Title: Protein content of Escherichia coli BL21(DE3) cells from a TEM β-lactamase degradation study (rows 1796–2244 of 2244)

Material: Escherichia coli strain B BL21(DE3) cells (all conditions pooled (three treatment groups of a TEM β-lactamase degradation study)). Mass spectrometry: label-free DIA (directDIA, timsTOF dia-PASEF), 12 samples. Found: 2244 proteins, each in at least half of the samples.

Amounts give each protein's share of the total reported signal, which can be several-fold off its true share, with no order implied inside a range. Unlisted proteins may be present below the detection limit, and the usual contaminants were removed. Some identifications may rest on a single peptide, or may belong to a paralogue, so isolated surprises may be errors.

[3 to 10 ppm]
HTH-type transcriptional activator AaeR (aaeR); Leucyl/phenylalanyl-tRNA--protein transferase (aat); p-aminobenzoyl-glutamate hydrolase subunit A (abgA); Holo-[acyl-carrier-protein] synthase (acpS); 4'-phosphopantetheinyl transferase AcpT (acpT); Multidrug efflux pump subunit AcrB (acrB); Bifunctional transcriptional activator/DNA repair enzyme Ada (ada); Alcohol dehydrogenase, propanol-preferring (adhP); HTH-type transcriptional regulator AdiY (adiY); N-acetylgalactosamine-specific phosphotransferase enzyme IIB component 1 (agaB); Putative D-galactosamine-6-phosphate deaminase AgaS (agaS); Allantoate amidohydrolase (allC); (S)-ureidoglycine aminohydrolase (allE); Peptidyl-tRNA hydrolase ArfB (arfB); Acetylornithine/succinyldiaminopimelate aminotransferase (argD); Ornithine carbamoyltransferase subunit I (argI); Regulatory protein AsnC (asnC); Succinylornithine transaminase (astC); Regulatory protein AtoC (atoC); Cyclic di-GMP binding protein BcsE (bcsE); Cellulose biosynthesis protein BcsG (bcsG); Adenosylmethionine-8-amino-7-oxononanoate aminotransferase (bioA); Biotin synthase (bioB); Corrinoid adenosyltransferase (btuR); Cytochrome c-type biogenesis protein CcmH (ccmH); Colicin I receptor (cirA); Adenosylcobalamin/alpha-ribazole phosphatase (cobC); Bifunctional adenosylcobalamin biosynthesis protein CobU (cobU).
Transcriptional regulatory protein CreB (creB); Divalent-cation tolerance protein CutA (cutA); Glutathione/L-cysteine transport system ATP-binding/permease protein CydD (cydD); HTH-type transcriptional regulator CynR (cynR); Cytochrome bo(3) ubiquinol oxidase subunit 1 (cyoB); ATP-dependent RNA helicase DbpA (dbpA); C4-dicarboxylate transporter DcuA (dcuA); DNA-binding transcriptional activator DecR (decR); Diguanylate cyclase DgcP (dgcP); DnaA initiator-associating protein DiaA (diaA); ATP-dependent DNA helicase DinG (dinG); Dipeptide transport ATP-binding protein DppF (dppF); Evolved beta-galactosidase subunit alpha (ebgA); Protein ElaB (elaB); Multidrug export protein EmrA (emrA); Proofreading thioesterase EntH (entH); Phosphoethanolamine transferase EptC (eptC); Ethanolamine ammonia-lyase large subunit (eutB); Bacterial microcompartment shell protein EutK (eutK); Long-chain-fatty-acid--CoA ligase (fadD); Formate dehydrogenase H (fdhF); Formate dehydrogenase-O iron-sulfur subunit (fdoH); Formate hydrogenlyase transcriptional activator FhlA (fhlA); Type 1 fimbrin D-mannose specific adhesin (fimH); Protein FixB (fixB); Flagellar L-ring protein (flgH); Flagellin (fliC); Probable fructoselysine utilization operon transcriptional repressor (frlR).
L-fuculose phosphate aldolase (fucA); Fumarase E (fumE); Glutamate decarboxylase beta (gadB); Glutarate 2-hydroxylase (glaH); Glycogen synthase (glgA); Glycogen phosphorylase (glgP); Surface composition regulator (glgS); Sensory histidine kinase/phosphatase NtrB (glnL); Transcriptional regulatory protein GlrR (glrR); HTH-type transcriptional regulator HdfR (hdfR); DNA helicase IV (helD); Ferrochelatase (hemH); Modulator of FtsH protease HflC (hflC); mRNA interferase toxin HigB (higB); DNA polymerase III subunit delta (holA); DNA polymerase III subunit delta' (holB); DNA polymerase III subunit psi (holD); Hydrogenase 1 maturation protease (hyaD); Carbamoyltransferase HypF (hypF); Transcriptional repressor IclR (iclR); Thermosensitive gluconokinase (idnK); 5-keto-D-gluconate 5-reductase (idnO); HTH-type transcriptional regulator IlvY (ilvY); Prophage integrase IntF (intF); D-tagatose-1,6-bisphosphate aldolase subunit KbaZ (kbaZ); Potassium binding protein Kbp (kbp); Signal peptidase I (lepB); Lipophilic envelope-spanning tunnel protein B (letB).
3-isopropylmalate dehydrogenase (leuB); UDP-2,3-diacylglucosamine hydrolase (lpxH); Lipid A 1-diphosphate synthase (lpxT); 3-hydroxy-5-phosphonooxypentane-2,4-dione thiolase (lsrF); Periplasmic alpha-amylase (malS); Phosphomannomutase (manB); PTS system mannose-specific EIIC component (manY); PTS system mannose-specific EIID component (manZ); Type IV methyl-directed restriction enzyme EcoKMcrB subunit (mcrB); Multidrug resistance-like ATP-binding protein MdlA (mdlA); Cystathionine gamma-synthase (metB); Magnesium-transporting ATPase, P-type 1 (mgtA); 4-hydroxy-2-oxovalerate aldolase (mhpE); DNA-binding transcriptional activator MhpR (mhpR); Intermembrane phospholipid transport system binding protein MlaD (mlaD); Membrane-bound lytic murein transglycosylase B (mltB); mRNA interferase toxin MqsR (mqsR); Transcriptional regulator MraZ (mraZ); Quinolinate synthase (nadA); NAD kinase (nadK); Nickel import ATP-binding protein NikD (nikD); Lipoprotein 28 (nlpA); Lipoprotein NlpI (nlpI); Bifunctional NAD(P)H-hydrate repair enzyme Nnr (nnr); Anaerobic nitric oxide reductase transcription regulator NorR (norR); DNA-binding transcriptional dual regulator OxyR (oxyR); Peptidyl-lysine N-acetyltransferase PatZ (patZ); Cyclic di-GMP phosphodiesterase PdeL (pdeL).
Phosphate acyltransferase (plsX); NAD(P) transhydrogenase subunit beta (pntB); Spermidine/putrescine import ATP-binding protein PotA (potA); Polyphosphate kinase (ppk); Probable phosphoribulokinase (prkB); Proline/betaine transporter (proP); Phosphate import ATP-binding protein PstB (pstB); Pseudouridine-5'-phosphate glycosidase (psuG); Protease 2 (ptrB); HTH-type transcriptional regulator PunR (punR); D-ribose pyranase (rbsD); Ribose operon repressor (rbsR); Probable pyridine nucleotide-disulfide oxidoreductase RclA (rclA); ATP-dependent DNA helicase RecQ (recQ); Large ribosomal subunit protein uL29 (rpmC); Large ribosomal subunit protein bL32 (rpmF); Recombination-promoting nuclease RpnB (rpnB); RNA pyrophosphohydrolase (rppH); Small ribosomal subunit protein uS17 (rpsQ); Ribosomal RNA small subunit methyltransferase J (rsmJ); Ion-translocating oxidoreductase complex subunit C (rsxC); RNA-splicing ligase RtcB (rtcB); HTH-type transcriptional regulator RutR (rutR); Succinate semialdehyde dehydrogenase [NAD(P)+] Sad (sad); Serine transporter SdaC (sdaC); FAD assembly factor SdhE (sdhE); Protein nucleotidyltransferase SelO (selO); Probable DNA endonuclease SmrA (smrA).
Probable protease SohB (sohB); Iron-sulfur cluster assembly protein SufB (sufB); Iron-sulfur cluster assembly protein SufD (sufD); Trans-aconitate 2-methyltransferase (tam); L-cystine transporter TcyP (tcyP); Hydroxyethylthiazole kinase (thiM); Tol-Pal system protein TolA (tolA); Tol-Pal system protein TolQ (tolQ); TorCAD operon transcriptional regulatory protein TorR (torR); Periplasmic protein TorT (torT); Sulfur carrier protein TusA (tusA); Protein TusB (tusB); Ubiquinone biosynthesis protein UbiU (ubiU); Putative lipopolysaccharide biosynthesis O-acetyl transferase WbbJ (wbbJ); Tyrosine recombinase XerD (xerD); Xylulose kinase (xylB); Uncharacterized protein YacC (yacC); UPF0294 protein YafD (yafD); mRNA interferase toxin YafO (yafO); Uncharacterized N-acetyltransferase YafP (yafP); Putative beta-xylosidase (yagH); Uncharacterized protein YaiW (yaiW); Putative cation/proton antiporter YbaL (ybaL); UPF0098 protein YbcL (ybcL); Uncharacterized protein YbcW (ybcW); Uncharacterized protein YbdF (ybdF); Putative glutamate--cysteine ligase 2 (ybdK); Putative Lon protease homolog (ycbZ).
Uncharacterized protein YcgJ (ycgJ); Uncharacterized protein YcgX (ycgX); 3-dehydro-D-guloside 4-epimerase (ycjR); Uncharacterized HTH-type transcriptional regulator YcjW (ycjW); Uncharacterized HTH-type transcriptional regulator YdcI (ydcI); Uncharacterized isomerase YddE (yddE); Uncharacterized HTH-type transcriptional regulator YddM (yddM); Protein YdeJ (ydeJ); Uncharacterized oxidoreductase YdfI (ydfI); Uncharacterized protein YdhS (ydhS); Uncharacterized protein YdjY (ydjY); Uncharacterized lipoprotein YeaY (yeaY); Uncharacterized protein YecH (yecH); Probable transporter YedE (yedE); Uncharacterized protein YedJ (yedJ); Inner membrane protein YeeR (yeeR); Uncharacterized chaperone protein YegD (yegD); Inner membrane protein YejM (yejM); Disulfide-bond oxidoreductase YfcG (yfcG); Protein YfdX (yfdX); Uncharacterized protein YfeK (yfeK); Uncharacterized protein YffP (yffP); Putative lipoprotein YfiB (yfiB); Protein YfiR (yfiR); HTH-type transcriptional regulator YgaV (ygaV); Uncharacterized HTH-type transcriptional regulator YgbI (ygbI); Uncharacterized protein YgcP (ygcP); Flap endonuclease Xni (ygdG).
Diaminopropionate ammonia-lyase (ygeX); Uncharacterized oxidoreductase YgfF (ygfF); Putative oxidoreductase YgfK (ygfK); Pirin-like protein YhaK (yhaK); Ribonuclease toxin YhaV (yhaV); UPF0306 protein YhbP (yhbP); Protein YhcC (yhcC); Uncharacterized protein YhcN (yhcN); Uncharacterized protein YhcO (yhcO); Uncharacterized protein YhfZ (yhfZ); Uncharacterized protein YhiI (yhiI); DNA-binding transcriptional repressor YiaJ (yiaJ); Uncharacterized protein YidF (yidF); Uncharacterized HTH-type transcriptional regulator YihL (yihL); Sulfofructosephosphate aldolase (yihT); UPF0047 protein YjbQ (yjbQ); Uncharacterized protein YjeJ (yjeJ); D-xylonate dehydratase YjhG (yjhG); Aldose sugar dehydrogenase YliI (yliI); Uncharacterized protein YneG (yneG); Putative dimethyl sulfoxide reductase chain YnfE (ynfE); UPF0053 inner membrane protein YoaE (yoaE); UPF0181 protein YoaH (yoaH); Uncharacterized oxidoreductase YohF (yohF); Uncharacterized protein YpeB (ypeB); Uncharacterized protein YphB (yphB); Uncharacterized protein YqcC (yqcC); Uncharacterized protein YqeB (yqeB).
UPF0102 protein YraN (yraN); Putative NAD(P)-binding protein YraR (yraR); Uncharacterized protein YtiA (ytiA); Cell division protein ZapC (zapC); Z-ring associated protein G (zapG); Cell division protein ZipA (zipA).

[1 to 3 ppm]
L-amino acid N-acetyltransferase AaaT (aaaT); Putative oxidoreductase AegA (aegA); Ureidoglycolate lyase (allA); D-allulose-6-phosphate 3-epimerase (alsE); D-allose kinase (alsK); 6-phospho-beta-glucosidase AscB (ascB); Outer membrane protein assembly factor BamE (bamE); ATP-dependent dethiobiotin synthetase BioD 1 (bioD1); Transcriptional activator CadC (cadC); L-carnitine CoA-transferase (caiB); Carnitinyl-CoA dehydratase (caiD); Cytochrome c biogenesis ATP-binding export protein CcmA (ccmA); 6-phospho-beta-glucosidase (chbF); Chitooligosaccharide deacetylase ChbG (chbG); Copper-exporting P-type ATPase (copA).
D-alanyl-D-alanine carboxypeptidase DacD (dacD); Deoxyribose operon repressor (deoR); Deoxyguanosinetriphosphate triphosphohydrolase (dgt); 2,3-diketo-L-gulonate reductase (dlgD); HTH-type transcriptional regulator DmlR (dmlR); tRNA-dihydrouridine synthase B (dusB); Probable fimbrial chaperone EcpE (ecpE); Uncharacterized fimbrial-like protein ElfG (elfG); 2,3-dihydro-2,3-dihydroxybenzoate dehydrogenase (entA); Low molecular weight protein-tyrosine-phosphatase Etp (etp); Acetate kinase EutQ (eutQ); Exodeoxyribonuclease 10 (exoX); 3-ketoacyl-CoA thiolase FadI (fadI); Fe(2+) transport protein A (feoA); Protein FimF (fimF).
Flagellar hook protein FlgE (flgE); Flagellar motor switch protein FliG (fliG); Flagellar hook-length control protein (fliK); Flagellar regulator flk (flk); Dihydromonapterin reductase (folM); Fructoselysine 6-phosphate deglycase (frlB); PTS system galactitol-specific EIIC component (gatC); Putative galactitol utilization operon repressor (gatR); Quinoprotein glucose dehydrogenase (gcd); Uncharacterized protein GfcC (gfcC); Glycerate 3-kinase (glxK); GDP-mannose 4,6-dehydratase (gmd); Histidine/lysine/arginine/ornithine transport ATP-binding protein HisP (hisP); Hemolysin E, chromosomal (hlyE); Protease HtpX (htpX).
Hydrogenase-1 operon protein HyaF (hyaF); Hydrogenase maturation factor HybF (hybF); Hydrogenase-2 small chain (hybO); L-idonate 5-dehydrogenase (NAD(P)(+)) (idnD); Acetolactate synthase isozyme 3 small subunit (ilvH); Putative transposase InsL for insertion sequence element IS186A (insL1/insL2/insL3); Prophage integrase IntA (intA); Prophage integrase IntZ (intZ); D-tagatose-1,6-bisphosphate aldolase subunit KbaY (kbaY); Glutathione-regulated potassium-efflux system ancillary protein KefG (kefG); Constitutive lysine decarboxylase (ldcC); 2-isopropylmalate synthase (leuA); 3-isopropylmalate dehydratase small subunit (leuD); Cell death peptidase (lit); High-affinity branched-chain amino acid transport ATP-binding protein LivF (livF).
Putative L-lactate dehydrogenase operon regulatory protein (lldR); Lipoprotein-releasing system ATP-binding protein LolD (lolD); Lipid A biosynthesis myristoyltransferase (lpxM); Macrolide export protein MacA (macA); Maltose regulon regulatory protein MalI (malI); Maltodextrin glucosidase (malZ); Glucans biosynthesis glucosyltransferase H (mdoH); 2-succinyl-6-hydroxy-2,4-cyclohexadiene-1-carboxylate synthase (menH); Homoserine O-succinyltransferase (metAS); Methionine import ATP-binding protein MetN (metN); Membrane-bound lytic murein transglycosylase C (mltC); HTH-type transcriptional regulator MurR (murR); Sialic acid transporter NanT (nanT); Ferredoxin-type protein NapG (napG); Nitrate/nitrite antiporter NarK (narK/narU).
Ribonucleoside-diphosphate reductase 2 subunit beta (nrdF); Nucleoside permease NupC (nupC); Gamma-aminobutyraldehyde dehydrogenase (patD); Probable dehydratase PflD (pflD); Poly-beta-1,6-N-acetyl-D-glucosamine export protein (pgaA); Aminoalkylphosphonate N-acetyltransferase (phnO); Phosphoribosyl 1,2-cyclic phosphate phosphodiesterase (phnP); Deoxyribodipyrimidine photo-lyase (phrB); Low-affinity inorganic phosphate transporter PitA (pitA); Glycerol-3-phosphate acyltransferase (plsB); DNA polymerase II (polB); Intermembrane transport protein PqiB (pqiB); Intermembrane transport lipoprotein PqiC (pqiC); Glycine betaine/proline betaine transport system permease protein ProW (proW); Phosphatidylserine decarboxylase proenzyme (psd).
Psp operon transcriptional activator (pspF); HTH-type transcriptional regulator RcdA (rcdA); Phosphotransferase RcsD (rcsD); RecBCD enzyme subunit RecB (recB); RecBCD enzyme subunit RecD (recD); DNA repair protein RecO (recO); Regulatory protein RecX (recX); Truncated inactive ribonuclease PH (rph); HTH-type transcriptional repressor RspR (rspR); NTE family protein RssA (rssA); Nuclease SbcCD subunit C (sbcC); Protein-export membrane protein SecG (secG); Protein translocase subunit SecY (secY); Putative L-ribulose-5-phosphate 3-epimerase SgbU (sgbU); Ribosome rescue factor SmrB (smrB).
Putative aliphatic sulfonates-binding protein (ssuA); Iron-sulfur cluster assembly protein SufA (sufA); HTH-type transcriptional regulator SutR (sutR); Taurine-binding periplasmic protein (tauA); tRNA threonylcarbamoyladenosine dehydratase (tcdA); Phosphomethylpyrimidine synthase (thiC); Hydroxymethylpyrimidine/phosphomethylpyrimidine kinase (thiD); Thiamine-phosphate synthase (thiE); tRNA(Met) cytidine acetyltransferase TmcA (tmcA); Cytoplasmic trehalase (treF); HTH-type transcriptional regulator TreR (treR); 2-octaprenyl-6-methoxyphenol hydroxylase (ubiH); Ubiquinone biosynthesis accessory factor UbiT (ubiT); Hexose-6-phosphate:phosphate antiporter (uhpT); Probable L-ascorbate-6-phosphate lactonase UlaG (ulaG).
3-deoxy-D-manno-octulosonic acid transferase (waaA); Lipopolysaccharide core heptose(I) kinase WaaP (waaP); UDP-N-acetyl-D-mannosaminuronic acid transferase (wecG); Putative xanthine dehydrogenase molybdenum-binding subunit XdhA (xdhA); Putative xanthine dehydrogenase FAD-binding subunit XdhB (xdhB); Xylose isomerase (xylA); Xylose operon regulatory protein (xylR); UPF0412 protein YaaI (yaaI); Uncharacterized protein YagK (yagK); Uncharacterized lipoprotein YajI (yajI); Uncharacterized protein YbaM (ybaM); Uncharacterized HTH-type transcriptional regulator YbaQ (ybaQ); Uncharacterized ABC transporter ATP-binding protein YbbA (ybbA); Uncharacterized protein YbdD (ybdD); UPF0194 membrane protein YbhG (ybhG).
Uncharacterized protein YbhP (ybhP); Probable dehydratase YbiW (ybiW); Uncharacterized protein YcbJ (ycbJ); Uncharacterized lipoprotein YceB (yceB); UPF0162 protein YchA (ychA); Uncharacterized protein YchO (ychO); Uncharacterized protein YciW (yciW); Uncharacterized protein YdcH (ydcH); Uncharacterized protein YddB (yddB); Anaerobic sulfatase-maturating enzyme homolog YdeM (ydeM); Uncharacterized ferredoxin-like protein YdhY (ydhY); Uncharacterized protein YdjI (ydjI); Uncharacterized zinc-type alcohol dehydrogenase-like protein YdjL (ydjL); Carnitine monooxygenase reductase subunit (yeaX); Uncharacterized protein YebG (yebG).
Uncharacterized protein YegJ (yegJ); Lipid kinase YegS (yegS); Uncharacterized protein YegU (yegU); Uncharacterized protein YejG (yejG); Uncharacterized protein YfbP (yfbP); Alpha-2-macroglobulin (yfhM); Glucosidase YgjK (ygjK); Uncharacterized fimbrial chaperone YhcA (yhcA); Putative esterase YheT (yheT); Uncharacterized protein YiaF (yiaF); Uncharacterized protein YieK (yieK); Uncharacterized protein YieL (yieL); Uncharacterized protein YigE (yigE); Uncharacterized protein YjhP (yjhP); Uncharacterized protein YjiL (yjiL).
Uncharacterized protein YjiX (yjiX); Uncharacterized protein YjjU (yjjU); Uncharacterized protein YmgC (ymgC); Uncharacterized protein YoaC (yoaC); Uncharacterized zinc-type alcohol dehydrogenase-like protein YphC (yphC); Carbamate kinase-like protein YqeA (yqeA); Uncharacterized protein YqhG (yqhG); Uncharacterized protein YrbL (yrbL); Zinc/cadmium/lead-transporting P-type ATPase (zntA).

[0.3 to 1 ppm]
N-acetylmuramoyl-L-alanine amidase AmiD (amiD); Arabinose operon regulatory protein (araC); Arsenical resistance operon repressor (arsR); ATP synthase subunit a (atpB); Endoribonuclease toxin ChpB (chpB); Glutathione/L-cysteine transport system ATP-binding/permease protein CydC (cydC); HTH-type transcriptional regulator DicA (dicA); D-malate dehydrogenase [decarboxylating] (dmlA); HTH-type transcriptional regulator DsdC (dsdC); Enterobactin synthase component F (entF); Protein FimG (fimG); Protein FixA (fixA); Endoribonuclease antitoxin GhoS (ghoS); Glutamine transport system permease protein GlnP (glnP); Thiosulfate sulfurtransferase GlpE (glpE); Protein HemX (hemX); DNA polymerase III subunit theta (holE); Hydrogenase-1 small chain (hyaA); Melibiose operon regulatory protein (melR); Probable 9-O-acetyl-N-acetylneuraminic acid deacetylase (nanS); NADH-quinone oxidoreductase subunit L (nuoL); Phosphocarrier protein NPr (ptsO); Gamma-glutamylputrescine synthetase PuuA (puuA); DNA repair protein RecN (recN); Protein translocase subunit SecF (secF); Phosphohistidine phosphatase SixA (sixA); Redox-sensitive transcriptional activator SoxR (soxR); Trimethylamine-N-oxide reductase 2 (torZ); Undecaprenyl-diphosphatase (uppP); ECA polysaccharide chain length modulation protein (wzzE).
Probable hypoxanthine oxidase XdhD (xdhD); Uncharacterized protein YbgS (ybgS); Uncharacterized protein YecT (yecT); UPF0053 protein YegH (yegH); Protein YfgG (yfgG); UPF0270 protein YheU (yheU); Protein YibA (yibA); Uncharacterized protein YjbD (yjbD); Probable 2-dehydro-3-deoxy-D-pentonate aldolase YjhH (yjhH); Probable succinate transporter subunit YjjP (yjjP); UPF0757 protein YmgG (ymgG); Uncharacterized protein YmjA (ymjA); Probable acetyl-CoA acetyltransferase (yqeF); Zinc import ATP-binding protein ZnuC (znuC).

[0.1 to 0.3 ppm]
Uncharacterized protein YnaE (ynaE/ydfK).